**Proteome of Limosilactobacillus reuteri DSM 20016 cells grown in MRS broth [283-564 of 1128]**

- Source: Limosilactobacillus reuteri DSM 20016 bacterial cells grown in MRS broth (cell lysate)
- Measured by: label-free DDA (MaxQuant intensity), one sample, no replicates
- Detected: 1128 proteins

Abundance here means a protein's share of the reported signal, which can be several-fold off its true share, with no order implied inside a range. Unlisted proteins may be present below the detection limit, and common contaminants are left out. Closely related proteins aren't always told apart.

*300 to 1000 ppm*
Adenylate kinase (adk); Alanine racemase (alr); Argininosuccinate lyase (argH); GTPase Der (der); Septation ring formation regulator EzrA (ezrA); Glycerol-3-phosphate dehydrogenase [NAD(P)+] (gpsA); HPr kinase/phosphorylase (hprK); Translation initiation factor IF-3 (infC); NADPH-dependent FMN reductase (Lreu_0090); Effector of nucleoid occlusion Noc (Lreu_0105); Two component transcriptional regulator, winged helix family (Lreu_0117); Phosphatase/phosphohexomutase-like protein (Lreu_0128); Acetolactate synthase, catabolic (Lreu_0132); DUF72 domain-containing protein (Lreu_0209); Lipoprotein (Lreu_0222); LemA family protein (Lreu_0241); RNA methyltransferase, TrmH family, group 3 (Lreu_0305); Xaa-Pro aminopeptidase, Metallo peptidase, MEROPS family M24B (Lreu_0549); Probable transcriptional regulatory protein Lreu_0552 (Lreu_0552); NUDIX hydrolase (Lreu_0600); GTP diphosphokinase (Lreu_0721).
Gluconate kinase, FGGY family (Lreu_0793); Carbamoyl-phosphate synthase large subunit (Lreu_0931); DegV family protein (Lreu_0933); Alkyl hydroperoxide reductase C (Lreu_1072); NLP/P60 protein (Lreu_1348); Dentin sialophosphoprotein (Lreu_1363); Aminotransferase (Lreu_1384); Glutamate--cysteine ligase (Lreu_1395); 5-(Carboxyamino)imidazole ribonucleotide synthase (Lreu_1446); DJ-1 family protein (Lreu_1523); ATPase, P-type (Transporting), HAD superfamily, subfamily IC (Lreu_1649); Hypoxanthine phosphoribosyltransferase (Lreu_1925); S-ribosylhomocysteine lyase (luxS); tRNA uridine 5-carboxymethylaminomethyl modification enzyme MnmG (mnmG); UDP-N-acetylglucosamine 1-carboxyvinyltransferase (murA); UDP-N-acetylmuramyl-tripeptide synthetase (murE); NH(3)-dependent NAD(+) synthetase (nadE); DNA topoisomerase 4 subunit A (parC); Bacterial microcompartment shell protein PduB (pduB); Amidophosphoribosyltransferase (purF); Phosphoribosylformylglycinamidine cyclo-ligase (purM).
Uridylate kinase (pyrH); Small ribosomal subunit protein bS21 (rpsU); Chromosome partition protein Smc (smc); DNA topoisomerase 1 (topA); Uracil phosphoribosyltransferase (upp); Xanthine phosphoribosyltransferase (xpt).

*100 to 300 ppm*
Acetyl-coenzyme A carboxylase carboxyl transferase subunit beta (accD); Acyl carrier protein (acpP); ATP-dependent helicase/nuclease subunit A (addA); Aspartate--ammonia ligase (asnA); ATP synthase subunit delta (atpH); ATP-dependent Clp protease proteolytic subunit (clpP); Cytidylate kinase (cmk); Peptide deformylase (def); 3-5 exonuclease DinG (dinG); Chromosomal replication initiator protein DnaA (dnaA); Chaperone protein DnaJ (dnaJ); Probable GTP-binding protein EngB (engB); Beta-ketoacyl-[acyl-carrier-protein] synthase III (fabH); Methionyl-tRNA formyltransferase (fmt); Bifunctional protein FolD (folD); Ribosome-recycling factor (frr); Glycerol kinase (glpK); Guanylate kinase (gmk); Co-chaperonin GroES (groES); Single-stranded DNA-binding protein (Lreu_0008); Transcriptional regulatory protein WalR (Lreu_0019); Peptidase S1 and S6, chymotrypsin/Hap (Lreu_0024); NADPH-dependent FMN reductase (Lreu_0029); Peptidoglycan transpeptidase, ErfK-YbiS-YhnG family (Lreu_0040); acetyl-CoA C-acetyltransferase (Lreu_0052); 3-hydroxyacyl-CoA dehydrogenase (Lreu_0103); Pyrimidine-nucleoside phosphorylase (Lreu_0113); histidine kinase (Lreu_0118); DUF975 family protein (Lreu_0147); Dihydrodipicolinate reductase (Lreu_0164).
Superfamily I DNA and RNA helicase-like protein (Lreu_0201); Nucleoside diphosphate kinase (Lreu_0202); IpaB/EvcA family protein (Lreu_0207); Cof-like hydrolase (Lreu_0223); Protein DltD (Lreu_0249); N-isopropylammelide isopropylaminohydrolase (Lreu_0258); tRNA-dihydrouridine synthase (Lreu_0270); Aspartate racemase (Lreu_0282); Transcriptional regulator, GntR family (Lreu_0283); Esterase/lipase-like protein (Lreu_0292); Amino acid ABC transporter membrane protein, PAAT family (Lreu_0294); PilT protein domain protein (Lreu_0302); DNA-directed DNA polymerase (Lreu_0326); Uncharacterized protein (Lreu_0331); Peptidase M22, glycoprotease (Lreu_0341); ABC transporter related (Lreu_0351); Iron-sulfur cluster binding protein (Lreu_0374); L-fucose transporter (Lreu_0406); Cof-like hydrolase (Lreu_0414); Two component transcriptional regulator, winged helix family (Lreu_0416); P-type Cu(+) transporter (Lreu_0431); Sugar transporter (Lreu_0479); Cytochrome bd quinol oxidase subunit 1 apoprotein (Lreu_0505); Phosphoesterase, RecJ domain protein (Lreu_0531); DUF948 domain-containing protein (Lreu_0547); Catabolite control protein A (Lreu_0550); Adenine-specific DNA methylase-like protein (Lreu_0559); Dipeptidase (Lreu_0570); Putative tRNA (cytidine(34)-2-O)-methyltransferase (Lreu_0580); DivIVA family protein (Lreu_0597).
adenosylhomocysteine nucleosidase (Lreu_0602); Phosphoglycerate mutase (Lreu_0606); Short-chain dehydrogenase/reductase SDR (Lreu_0660); Hydroxymethylglutaryl-CoA synthase (Lreu_0676); Uncharacterized protein (Lreu_0712); Dipeptidase (Lreu_0714); PhoH-like protein (Lreu_0735); DNA-binding protein (Lreu_0752); TPR repeat-containing protein (Lreu_0766); Ribosome biogenesis GTPase A (Lreu_0776); Phage portal protein, SPP1 family (Lreu_0834); Phage tail protein (Lreu_0843); BppU N-terminal domain-containing protein (Lreu_0853); LPXTG-motif cell wall anchor domain (Lreu_0866); Type I restriction enzyme endonuclease subunit (Lreu_0874); Riboflavin synthase (Lreu_0879); Iron-regulated ABC transporter ATPase subunit SufC (Lreu_0891); Cysteine desulfurase (Lreu_0893); Alpha-galactosidase (Lreu_0910); Putative RNA methylase (Lreu_0925); Nucleotide deoxyribosyltransferase (Lreu_0970); acetyl-CoA carboxytransferase (Lreu_0982); DUF6933 domain-containing protein (Lreu_1011); Hydroxymethylpyrimidine/phosphomethylpyrimidine kinase (Lreu_1014); Cell envelope-related transcriptional attenuator (Lreu_1057); Dipeptidase (Lreu_1068); Exodeoxyribonuclease (Lreu_1090); N-acetylmuramoyl-L-alanine amidase, family 2 (Lreu_1094); Chromosome segregation ATPase-like protein (Lreu_1104); Phage antirepressor protein (Lreu_1142).
Putative host cell surface-exposed lipoprotein Ltp-like HTH region domain-containing protein (Lreu_1146); DNA repair protein RecN (Lreu_1178); Hemolysin A (Lreu_1180); Asp23/Gls24 family envelope stress response protein (Lreu_1186); Uncharacterized protein (Lreu_1195); DUF3042 family protein (Lreu_1204); 5-formyltetrahydrofolate cyclo-ligase (Lreu_1209); Cell elongation-specific peptidoglycan D,D-transpeptidase (Lreu_1211); Nitric-oxide synthase (Lreu_1237); Dihydropteroate synthase (Lreu_1275); Aldo/keto reductase (Lreu_1308); MucBP domain-containing protein (Lreu_1329); DUF4422 domain-containing protein (Lreu_1377); DEAD/DEAH box helicase domain protein (Lreu_1390); Nitroreductase (Lreu_1408); FAD-dependent pyridine nucleotide-disulfide oxidoreductase (Lreu_1411); RNA methyltransferase, TrmA family (Lreu_1438); CamS sex pheromone cAM373 family protein (Lreu_1443); Manganese transport regulator (Lreu_1506); Anion transporter (Lreu_1529); Probable alcohol dehydrogenase AdhA (Lreu_1535); Sucrose phosphorylase (Lreu_1542); C4-dicarboxylate anaerobic carrier (Lreu_1545); NAD(P)H dehydrogenase (Quinone) (Lreu_1552); Nitroreductase (Lreu_1560); Peptidoglycan-binding LysM (Lreu_1602); Alpha amylase, catalytic region (Lreu_1613); Sulfatase (Lreu_1620); Superfamily I DNA and RNA helicase-like protein (Lreu_1625); Phosphoglycerate mutase (Lreu_1627).
Uncharacterized protein (Lreu_1635); Proline iminopeptidase (Lreu_1648); Ferredoxin--NADP reductase (Lreu_1657); Short-chain dehydrogenase/reductase SDR (Lreu_1659); SAM-dependent methyltransferase (Lreu_1669); Transcobalamin-like C-terminal domain-containing protein (Lreu_1694); Precorrin-3 methyltransferase (Lreu_1714); Precorrin-4 C11-methyltransferase (Lreu_1716); NADPH-dependent FMN reductase (Lreu_1726); Corrinoid adenosyltransferase (Lreu_1737); Dehydratase, small subunit (Lreu_1745); Ethanolamine utilization protein EutJ family protein (Lreu_1751); Major intrinsic protein (Lreu_1752); B3/4 domain protein (Lreu_1756); ABC-type multidrug transport system ATPase component-like protein (Lreu_1760); Sodium:dicarboxylate symporter (Lreu_1771); Uncharacterized protein (Lreu_1783); Phosphoesterase, DHHA1 (Lreu_1809); DUF2325 domain-containing protein (Lreu_1810); Dipeptidase (Lreu_1827); C4-dicarboxylate anaerobic carrier (Lreu_1836); Phosphoglycerate mutase (Lreu_1837); ABC transporter related (Lreu_1856); NAD-dependent epimerase/dehydratase (Lreu_1882); Amidohydrolase 3 (Lreu_1932); Signal peptidase I (Lreu_1935); 1,4-dihydroxy-2-naphthoyl-CoA synthase (menB); Transcription-repair-coupling factor (mfd); tRNA modification GTPase MnmE (mnmE); Transcriptional regulator MraZ (mraZ).
UDP-N-acetylenolpyruvoylglucosamine reductase (murB); UDP-N-acetylmuramoyl-tripeptide--D-alanyl-D-alanine ligase (murF); UDP-N-acetylglucosamine--N-acetylmuramyl-(pentapeptide) pyrophosphoryl-undecaprenol N-acetylglucosamine transferase (murG); Lipid II isoglutaminyl synthase (glutamine-hydrolyzing) subunit MurT (murT); DNA mismatch repair protein MutS (mutS); Endonuclease MutS2 (mutS2); NAD kinase (nadK); ADP-dependent (S)-NAD(P)H-hydrate dehydratase (nnrD); NAD(P)H-hydrate epimerase (nnrE); Transcription termination/antitermination protein NusG (nusG); DNA topoisomerase 4 subunit B (parE); Peptidase T (pepT); Phenylalanine--tRNA ligase alpha subunit (pheS); Polyphosphate kinase (ppk); Foldase protein PrsA (prsA); N5-carboxyaminoimidazole ribonucleotide mutase (purE); Phosphoribosylformylglycinamidine synthase subunit PurQ (purQ); Bifunctional protein PyrR (pyrR); Ribonuclease P protein component (rnpA); Ribonuclease Y (rny); Large ribosomal subunit protein uL10 (rplJ); Large ribosomal subunit protein bL12 (rplL); Large ribosomal subunit protein uL24 (rplX); Small ribosomal subunit protein bS6 (rpsF); Small ribosomal subunit protein uS17 (rpsQ); Small ribosomal subunit protein bS20 (rpsT); Rqc2 homolog RqcH (rqcH); Ribosomal RNA small subunit methyltransferase A (rsmA); Ribosomal RNA small subunit methyltransferase G (rsmG); Protein translocase subunit SecY (secY).
RNA polymerase sigma factor SigA (sigA); Thiamine-phosphate synthase (thiE); Probable tRNA sulfurtransferase (thiI); Thymidylate synthase (thyA); Triosephosphate isomerase (tpiA); tRNA N6-adenosine threonylcarbamoyltransferase (tsaD); Uridine kinase (udk); UvrABC system protein A (uvrA); UvrABC system protein B (uvrB); Ribosome-binding ATPase YchF (ychF).

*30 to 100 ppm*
CCA-adding enzyme (cca); Putative competence-damage inducible protein (cinA); 4-hydroxy-tetrahydrodipicolinate synthase (dapA); D-aminoacyl-tRNA deacylase (dtd); LexA repressor (lexA); Cd(2+)-exporting ATPase (Lreu_0180); Amino acid/polyamine/organocation transporter, APC superfamily (Lreu_0357); Threonylcarbamoyl-AMP synthase (Lreu_0454); Xanthine/uracil/vitamin C permease (Lreu_0499); Cell shape-determining protein MreC (Lreu_0513); Thioredoxin (Lreu_0539); Aspartokinase (Lreu_0611); NLP/P60 protein (Lreu_0625); Zinc metalloprotease (Lreu_0692); Riboflavin biosynthesis protein (Lreu_0702); Uncharacterized protein (Lreu_0710); Siphovirus-type tail component RIFT-related domain-containing protein (Lreu_0847); Band 7 protein (Lreu_0902); Phage Terminase (Lreu_1117); Penicillin-binding protein, 1A family (Lreu_1269); Anaerobic ribonucleoside-triphosphate reductase-activating protein (Lreu_1316); Galactofuranosyltransferase (Lreu_1369).
Capsular polysaccharide biosynthesis protein CpsC (Lreu_1372); site-specific DNA-methyltransferase (adenine-specific) (Lreu_1436); Amino acid ABC transporter ATP-binding protein, PAAT family (Lreu_1511); DUF2252 domain-containing protein (Lreu_1537); Esterase/lipase-like protein (Lreu_1549); Lipoprotein (Lreu_1580); tRNA/rRNA methyltransferase (SpoU) (Lreu_1605); Ferritin, Dps family protein (Lreu_1650); Tetrapyrrole biosynthesis uroporphyrinogen III synthase domain-containing protein (Lreu_1696); Microcompartments protein (Lreu_1742); Serine O-acetyltransferase (Lreu_1791); Uncharacterized protein (Lreu_1850); Transcription antitermination protein NusB (nusB); DNA polymerase III PolC-type (polC); Spermidine/putrescine import ATP-binding protein PotA (potA); Peptide chain release factor 2 (prfB); GTP cyclohydrolase-2 (ribA); Ribonuclease Z (rnz); Large ribosomal subunit protein bL31B (rpmE2); Thymidine kinase (tdk); Uracil-DNA glycosylase (ung); Exodeoxyribonuclease 7 large subunit (xseA).